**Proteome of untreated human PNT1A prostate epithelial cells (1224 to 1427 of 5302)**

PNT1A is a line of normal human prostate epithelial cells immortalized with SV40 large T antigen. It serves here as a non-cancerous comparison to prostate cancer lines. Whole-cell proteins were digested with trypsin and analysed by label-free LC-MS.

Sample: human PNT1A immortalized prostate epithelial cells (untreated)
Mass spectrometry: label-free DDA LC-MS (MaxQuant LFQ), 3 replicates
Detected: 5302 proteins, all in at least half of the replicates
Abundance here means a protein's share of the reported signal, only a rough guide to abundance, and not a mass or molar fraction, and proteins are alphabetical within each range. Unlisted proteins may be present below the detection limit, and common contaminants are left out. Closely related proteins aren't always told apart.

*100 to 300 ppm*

| gene name | protein name |
| --- | --- |
| AKR7A2 | Aflatoxin B1 aldehyde reductase member 2 |
| ASL | Argininosuccinate lyase |
| ATP6V1C1 | V-type proton ATPase subunit C 1 |
| ATXN10 | Ataxin-10 |
| BCAT2 | Branched-chain-amino-acid aminotransferase, mitochondrial |
| CHMP4B | Charged multivesicular body protein 4b |
| CLTA | Clathrin light chain A |
| COPG2 | Coatomer subunit gamma-2 |
| COX6A1 | Cytochrome c oxidase subunit 6A1, mitochondrial |
| CPSF6 | Cleavage and polyadenylation specificity factor subunit 6 |
| CRABP2 | Cellular retinoic acid-binding protein 2 |
| CUL2 | Cullin-2 |
| DNAJA2 | DnaJ homolog subfamily A member 2 |
| DNMT1 | DNA (cytosine-5)-methyltransferase 1 |
| ELOC | Elongin-C |
| FARSB | Phenylalanine--tRNA ligase beta subunit |
| FDXR | NADPH:adrenodoxin oxidoreductase, mitochondrial |
| FKBP5 | Peptidyl-prolyl cis-trans isomerase FKBP5 |
| GFM1 | Elongation factor G, mitochondrial |
| GFM2 | Ribosome-releasing factor 2, mitochondrial |
| GLRX3 | Glutaredoxin-3 |
| GNA11 | Guanine nucleotide-binding protein subunit alpha-11 |
| HDGFL2 | Hepatoma-derived growth factor-related protein 2 |
| HEATR1 | HEAT repeat-containing protein 1 |
| HEXA | Beta-hexosaminidase subunit alpha |
| ICAM1 | Intercellular adhesion molecule 1 |
| IDE | Insulin-degrading enzyme |
| IGF2BP1 | Insulin-like growth factor 2 mRNA-binding protein 1 |
| LAMC1 | Laminin subunit gamma-1 |
| LUC7L3 | Luc7-like protein 3 |
| MAGED2 | Melanoma-associated antigen D2 |
| MCCC2 | Methylcrotonoyl-CoA carboxylase beta chain, mitochondrial |
| MLEC | Malectin |
| MPRIP | Myosin phosphatase Rho-interacting protein |
| NAA50 | N-alpha-acetyltransferase 50 |
| NAGK | N-acetyl-D-glucosamine kinase |
| NAP1L4 | Nucleosome assembly protein 1-like 4 |
| NAT10 | RNA cytidine acetyltransferase |
| NDRG1 | Protein NDRG1 |
| NUP133 | Nuclear pore complex protein Nup133 |
| NUP98 | Nuclear pore complex protein Nup98-Nup96 |
| PDPR | Pyruvate dehydrogenase phosphatase regulatory subunit, mitochondrial |
| PLXNB2 | Plexin-B2 |
| POR | NADPH--cytochrome P450 reductase |
| PPP3CA | Protein phosphatase 3 catalytic subunit alpha |
| PRDX4 | Peroxiredoxin-4 |
| PSMB7 | Proteasome subunit beta type-7 |
| PSMB9 | Proteasome subunit beta type-9 |
| PSMD14 | 26S proteasome non-ATPase regulatory subunit 14 |
| PSMD4 | 26S proteasome non-ATPase regulatory subunit 4 |
| PTCD3 | Small ribosomal subunit protein mS39 |
| PTPN11 | Tyrosine-protein phosphatase non-receptor type 11 |
| RAB8A | Ras-related protein Rab-8A |
| RALB | Ras-related protein Ral-B |
| RBM4 | RNA-binding protein 4 |
| RRP1B | Ribosomal RNA processing protein 1 homolog B |
| RTF1 | RNA polymerase-associated protein RTF1 homolog |
| S100A13 | Protein S100-A13 |
| SCFD1 | Sec1 family domain-containing protein 1 |
| SGTA | Small glutamine-rich tetratricopeptide repeat-containing protein alpha |
| SLFN11 | Schlafen family member 11 |
| SLK | STE20-like serine/threonine-protein kinase |
| SPCS2 | Signal peptidase complex subunit 2 |
| SQOR | Sulfide:quinone oxidoreductase, mitochondrial |
| SRP54 | Signal recognition particle subunit SRP54 |
| SRP9 | Signal recognition particle 9 kDa protein |
| STING1 | Stimulator of interferon genes protein |
| SUPT5H | Transcription elongation factor SPT5 |
| SURF4 | Surfeit locus protein 4 |
| TM9SF3 | Transmembrane 9 superfamily member 3 |
| TSNAX | Translin-associated protein X |
| TTC1 | Tetratricopeptide repeat protein 1 |
| UBE2K | Ubiquitin-conjugating enzyme E2 K |
| UFL1 | E3 UFM1-protein ligase 1 |
| YAP1 | Transcriptional coactivator YAP1 |

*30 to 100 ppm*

| gene | protein name |
| --- | --- |
| ACOT9 | Acyl-coenzyme A thioesterase 9, mitochondrial |
| ACP1 | Low molecular weight phosphotyrosine protein phosphatase |
| AFDN | Afadin |
| ANKFY1 | Rabankyrin-5 |
| ARHGAP1 | Rho GTPase-activating protein 1 |
| ARL1 | ADP-ribosylation factor-like protein 1 |
| ARL3 | ADP-ribosylation factor-like protein 3 |
| ASNS | Asparagine synthetase [glutamine-hydrolyzing] |
| ATP5F1D | ATP synthase F(1) complex subunit delta, mitochondrial |
| BAG3 | BAG family molecular chaperone regulator 3 |
| BAX | Apoptosis regulator BAX |
| BST2 | Bone marrow stromal antigen 2 |
| CAPRIN1 | Caprin-1 |
| CCDC124 | Coiled-coil domain-containing protein 124 |
| CD47 | Leukocyte surface antigen CD47 |
| CHTOP | Chromatin target of PRMT1 protein |
| CKAP2 | Cytoskeleton-associated protein 2 |
| CLCC1 | Chloride channel CLIC-like protein 1 |
| CLTB | Clathrin light chain B |
| COPS5 | COP9 signalosome complex subunit 5 |
| CPOX | Oxygen-dependent coproporphyrinogen-III oxidase, mitochondrial |
| CRK | Adapter molecule crk |
| CUL5 | Cullin-5 |
| CYB5R1 | NADH-cytochrome b5 reductase 1 |
| DAZAP1 | DAZ-associated protein 1 |
| DCPS | m7GpppX diphosphatase |
| DDAH1 | N(G),N(G)-dimethylarginine dimethylaminohydrolase 1 |
| DDX39A | ATP-dependent RNA helicase DDX39A |
| DDX47 | Probable ATP-dependent RNA helicase DDX47 |
| DHPS | Deoxyhypusine synthase |
| DNAJB1 | DnaJ homolog subfamily B member 1 |
| DNAJC5 | DnaJ homolog subfamily C member 5 |
| EIF4E | Eukaryotic translation initiation factor 4E |
| EMC1 | ER membrane protein complex subunit 1 |
| EMSY | BRCA2-interacting transcriptional repressor EMSY |
| ERLIN1 | Erlin-1 |
| EXOC4 | Exocyst complex component 4 |
| FARSA | Phenylalanine--tRNA ligase alpha subunit |
| FKBP9 | Peptidyl-prolyl cis-trans isomerase FKBP9 |
| FXR2 | RNA-binding protein FXR2 |
| GALNT2 | Polypeptide N-acetylgalactosaminyltransferase 2 |
| GCDH | Glutaryl-CoA dehydrogenase, mitochondrial |
| GIGYF2 | GRB10-interacting GYF protein 2 |
| GOLGA2 | Golgin subfamily A member 2 |
| GOLGA3 | Golgin subfamily A member 3 |
| GSS | Glutathione synthetase |
| GTPBP4 | GTP-binding protein 4 |
| HAGH | Hydroxyacylglutathione hydrolase, mitochondrial |
| HDHD3 | Haloacid dehalogenase-like hydrolase domain-containing protein 3 |
| HLA-B | HLA class I histocompatibility antigen, B alpha chain |
| IFI16 | Gamma-interferon-inducible protein 16 |
| IGF2R | Cation-independent mannose-6-phosphate receptor |
| ILKAP | Integrin-linked kinase-associated serine/threonine phosphatase 2C |
| JPT1 | Jupiter microtubule associated homolog 1 |
| LBR | Delta(14)-sterol reductase LBR |
| LGALS3BP | Galectin-3-binding protein |
| LPP | Lipoma-preferred partner |
| LRBA | Lipopolysaccharide-responsive and beige-like anchor protein |
| MAD1L1 | Mitotic spindle assembly checkpoint protein MAD1 |
| MAP2K1 | Dual specificity mitogen-activated protein kinase kinase 1 |
| MCTS1 | Malignant T-cell-amplified sequence 1 |
| METAP2 | Methionine aminopeptidase 2 |
| MTPN | Myotrophin |
| MYG1 | MYG1 exonuclease |
| NCLN | BOS complex subunit NCLN |
| NDUFA10 | NADH dehydrogenase [ubiquinone] 1 alpha subcomplex subunit 10, mitochondrial |
| NDUFA13 | NADH dehydrogenase [ubiquinone] 1 alpha subcomplex subunit 13 |
| NOLC1 | Nucleolar and coiled-body phosphoprotein 1 |
| NT5C2 | Cytosolic purine 5'-nucleotidase |
| NUCB2 | Nucleobindin-2 |
| OCIAD1 | OCIA domain-containing protein 1 |
| PABPN1 | Polyadenylate-binding protein 2 |
| PFDN2 | Prefoldin subunit 2 |
| PFKM | ATP-dependent 6-phosphofructokinase, muscle type |
| PFN2 | Profilin-2 |
| PGRMC2 | Membrane-associated progesterone receptor component 2 |
| PICALM | Phosphatidylinositol-binding clathrin assembly protein |
| PITPNA | Phosphatidylinositol transfer protein alpha isoform |
| PLRG1 | Pleiotropic regulator 1 |
| PMPCA | Mitochondrial-processing peptidase subunit alpha |
| PMPCB | Mitochondrial-processing peptidase subunit beta |
| POLE3 | DNA polymerase epsilon subunit 3 |
| POLR2A | DNA-directed RNA polymerase II subunit RPB1 |
| PPP2R5D | Serine/threonine-protein phosphatase 2A 56 kDa regulatory subunit delta isoform |
| PREP | Prolyl endopeptidase |
| PRKRA | Interferon-inducible double-stranded RNA-dependent protein kinase activator A |
| PRPF40A | Pre-mRNA-processing factor 40 homolog A |
| PTGES2 | Prostaglandin E synthase 2 |
| PXN | Paxillin |
| PYCR2 | Pyrroline-5-carboxylate reductase 2 |
| RCC1 | Regulator of chromosome condensation |
| RFC3 | Replication factor C subunit 3 |
| SAMM50 | Sorting and assembly machinery component 50 homolog |
| SCRN1 | Secernin-1 |
| SDCBP | Syntenin-1 |
| SEC24A | Protein transport protein Sec24A |
| SELENBP1 | Methanethiol oxidase |
| SEPTIN8 | Septin-8 |
| SFN | 14-3-3 protein sigma |
| SGPL1 | Sphingosine-1-phosphate lyase 1 |
| SH3GLB2 | Endophilin-B2 |
| SLTM | SAFB-like transcription modulator |
| SMU1 | WD40 repeat-containing protein SMU1 |
| SPART | Spartin |
| SRPRA | Signal recognition particle receptor subunit alpha |
| SSR1 | Translocon-associated protein subunit alpha |
| STOML2 | Stomatin-like protein 2, mitochondrial |
| STT3B | Dolichyl-diphosphooligosaccharide--protein glycosyltransferase subunit STT3B |
| SUCLG1 | Succinate--CoA ligase [ADP/GDP-forming] subunit alpha, mitochondrial |
| SUMF2 | Inactive C-alpha-formylglycine-generating enzyme 2 |
| SYNPO | Synaptopodin |
| TAP1 | Antigen peptide transporter 1 |
| TBL1XR1 | F-box-like/WD repeat-containing protein TBL1XR1 |
| TIA1 | Cytotoxic granule associated RNA binding protein TIA1 |
| TIMM50 | Mitochondrial import inner membrane translocase subunit TIM50 |
| TMEM33 | Transmembrane protein 33 |
| TOR1AIP2 | Torsin-1A-interacting protein 2 |
| TPD52 | Tumor protein D52 |
| TTLL12 | Tubulin--tyrosine ligase-like protein 12 |
| UBE2D2 | Ubiquitin-conjugating enzyme E2 D2 |
| UBE2Z | Ubiquitin-conjugating enzyme E2 Z |
| UBQLN2 | Ubiquilin-2 |
| UROD | Uroporphyrinogen decarboxylase |
| VASP | Vasodilator-stimulated phosphoprotein |
| ZC3H14 | Zinc finger CCCH domain-containing protein 14 |
| ZC3H15 | Zinc finger CCCH domain-containing protein 15 |
| ZC3HAV1 | Zinc finger CCCH-type antiviral protein 1 |
| ZMPSTE24 | CAAX prenyl protease 1 homolog |
| ZNF326 | DBIRD complex subunit ZNF326 |